C9orf72 Guanine nucleotide exchange factor C9orf72 in Homo sapiens

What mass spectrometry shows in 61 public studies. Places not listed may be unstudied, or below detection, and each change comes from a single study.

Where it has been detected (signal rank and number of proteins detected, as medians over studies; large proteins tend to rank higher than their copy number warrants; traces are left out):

• MelJuSo cells — no. 1700 of 6700 (1 study)
• 1321N1 cells — no. 2900 of 11000 (1 study)
• cerebral cortex — no. 2500 of 5500 (1 study)
• monocytes — no. 1900 of 2800 (1 study)
• monocytes (Homo sapiens with Zika virus) — no. 2000 of 2800 (1 study)
• iPSC-derived midbrain progenitor cells — no. 3100 of 6700 (1 study)
• temporal cortex — no. 2900 of 4800 (2 studies, 2600 to 3100)
• iPSC-derived macrophages — no. 3200 of 5300 (1 study)
• HEK293T cells — no. 4200 of 8500 (3 studies, 2500 to 5800)
• pleura — no. 3500 of 5500 (1 study)
• iPSC-derived microglia — no. 4000 of 6700 (2 studies, 3900 to 4200)
• monocyte-derived macrophages — no. 3800 of 5800 (1 study)
• prefrontal cortex — no. 4600 of 8500 (1 study)
• white matter — no. 4200 of 6900 (1 study)
• iPSC-derived dopaminergic neurons — no. 4800 of 8800 (1 study)
• PC-3 cells — no. 5100 of 9000 (1 study)
• U2OS cells — no. 4800 of 8100 (4 studies, 2300 to 5900)
• prostate cancer cells — no. 5300 of 9600 (1 study)
• SH-SY5Y cells — no. 5200 of 8900 (6 studies, 4400 to 6200)
• SNU-C5 cells — no. 5000 of 8000 (1 study)
• MV4-11 cells — no. 5200 of 8400 (2 studies, 4800 to 5500)
• SNU-C5 cells (Homo sapiens with Escherichia coli) — no. 5400 of 9100 (1 study)
• HEK293 cells — no. 5700 of 10000 (2 studies, 4900 to 6500)
• trophectoderm-like cells — no. 5300 of 8600 (1 study)
• pancreatic islets — no. 4700 of 6900 (1 study)
• LNCaP cells — no. 5400 of 8800 (1 study)
• NCI-H660 cells — no. 5600 of 9500 (1 study)
• MEL202 R625G-DEG cells — no. 5200 of 7900 (1 study)
• iPSC-derived neurons — no. 5100 of 7600 (2 studies, 4700 to 5500)
• medulloblastoma — no. 5500 of 8200 (1 study)
• medulloblastoma tumor — no. 5500 of 8300 (1 study)
• induced pluripotent stem cells — no. 6100 of 9600 (2 studies, 5500 to 6700)
• HCT116 cells — no. 7300 of 11000 (1 study)
• Merkel cell carcinoma xenograft tumor (Homo sapiens with Mus musculus) — no. 7300 of 11000 (1 study)

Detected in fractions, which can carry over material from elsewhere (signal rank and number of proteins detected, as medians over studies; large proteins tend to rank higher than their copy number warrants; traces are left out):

• OMM2.5 cells, extracellular vesicles — no. 90 of 1600 (1 study)

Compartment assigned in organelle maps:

• cytosol, including cytoskeleton — HCC827 cells, NCI-H322 cells, U251 cells
• cytosol — NCI-H2009 cells, iNeurons

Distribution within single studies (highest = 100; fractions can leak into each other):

• RPMI-8402 cells 100, MN-60 cells 93, Jurkat cells 82, MOLT-13 cells 79, down to LC4-1 cells 20

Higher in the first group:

• Torin plus ATR inhibitor vs Torin alone [cultured human cells (FamC set)]: 1.4x (n=4)
• hydrogen peroxide (2 h, lysed 24 h later) vs untreated [proliferative early-passage human IMR90 lung fibroblasts]: 1.5x (n=3)
• Ngn2-induced neurons (18 days) vs hiPSCs [human hiPSC-derived Ngn2-induced neurons vs human hiPSCs]: 9.8x (n=2)
• day 1 vs day 0 of neuronal differentiation [H9 human embryonic stem cells differentiating into induced neurons by NGN2 induction]: 1.3x (n=2)
• day 2 vs day 0 of neuronal differentiation [H9 human embryonic stem cells differentiating into induced neurons by NGN2 induction]: 1.3x (n=2)
• day 8 vs day 0 of neuronal differentiation [H9 human embryonic stem cells differentiating into induced neurons by NGN2 induction]: 1.4x (n=2)
• day 10 vs day 0 of neuronal differentiation [H9 human embryonic stem cells differentiating into induced neurons by NGN2 induction]: 1.5x (n=2)
• day 12 vs day 0 of neuronal differentiation [H9 human embryonic stem cells differentiating into induced neurons by NGN2 induction]: 1.4x (n=2)
• iPSC 201B7 vs parental dermal fibroblasts [human induced pluripotent stem cells 201B7 vs human dermal fibroblasts HDF1388 in culture]: quantified only in iPSC (n=3)
• day 15 of differentiation vs day 0, wild type [human LUHMES cells differentiated towards neurons in culture]: 2.6x (n=3)
• day 8 vs day 0 of neuronal induction, 3D culture [human ReNcell neural stem cells differentiated into neurons]: 1.4x (n=2)
• 10 µM TBBPS vs DMSO (4 days) [in vitro differentiated human SGBS adipocytes]: 1.7x (n=4)
• rosiglitazone vs DMSO (8 days) [in vitro differentiated human SGBS adipocytes]: 1.7x (n=3)
• 10 µM TBBPA vs DMSO (8 days) [in vitro differentiated human SGBS adipocytes]: 1.7x (n=4)
• 10 µM TBBPS vs DMSO (8 days) [in vitro differentiated human SGBS adipocytes]: 1.9x (n=4); this study has 2 more such comparisons

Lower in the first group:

• CR-1-31-B (10 nM, 36 h) vs DMSO [human A375 melanoma cells]: 1.6x (n=4)
• LYSET knockout vs wild type [lysosomes purified from human HEK293T cells]: 5.7x (n=3)
• serum starvation (0.01% FBS, 1 day) vs complete medium [proliferative early-passage human IMR90 lung fibroblasts]: 1.6x (n=3)
• temozolomide for 6 days vs untreated [human U251 glioblastoma cells under continuous temozolomide treatment]: quantified only in Day 0 (n=5)

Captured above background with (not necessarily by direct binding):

• GFP-FIP200 pull-down vs GFP alone, complete medium [GFP-Trap pull-downs from doxycycline-induced human Flp-In T-REx 293 cells]: 6.3x (n=3)
• GFP-FIP200 pull-down vs GFP alone, EBSS starvation for 2 h [GFP-Trap pull-downs from doxycycline-induced human Flp-In T-REx 293 cells]: 3.3x (n=3)
• PSMA4-BirA* pull-down vs BirA* alone [streptavidin pull-downs from human HEK293T (Flp-In T-REx 293) cells with tetracycline-induced expression of the biotin ligase BirA*, grown with biotin]: 2.5x (n=4)
• lysosomal APEX2 (LAMP1) vs cytosolic APEX2 (NES) [streptavidin pull-downs of APEX2-biotinylated proteins from human HEK293T cells]: 9.2x (n=3)
• late endosome/lysosome APEX2 (LAMTOR1) vs cytosolic APEX2 (NES) [streptavidin pull-downs of APEX2-biotinylated proteins from human HEK293T cells]: 3.5x (n=3)
• TurboID-TMEM120A vs TurboID-NES [streptavidin pull-downs from ER membrane fractions of human HEK293T cells treated with oleic acid]: 6.7x (n=3)

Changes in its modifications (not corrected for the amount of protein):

• S9 phosphorylation (Q96LT7): 10% serum (10 min) vs untreated [human DLD-1 cells]: 3.4x higher (n=4)
• S9 phosphorylation (Q96LT7): SCF (8 min) vs untreated [human skin-derived mast cells cultured from skin]: quantified only in SCF 8 min (n=3)
• S9 phosphorylation (Q96LT7): SCF (30 min) vs untreated [human skin-derived mast cells cultured from skin]: quantified only in SCF 30 min (n=3)
• S9 phosphorylation (Q96LT7): SCF (8 min) vs untreated [human skin-derived mast cells cultured from foreskin tissue]: quantified only in SCF 8 min (n=3)
• S9 phosphorylation (Q96LT7): SCF (30 min) vs untreated [human skin-derived mast cells cultured from foreskin tissue]: quantified only in SCF 30 min (n=3)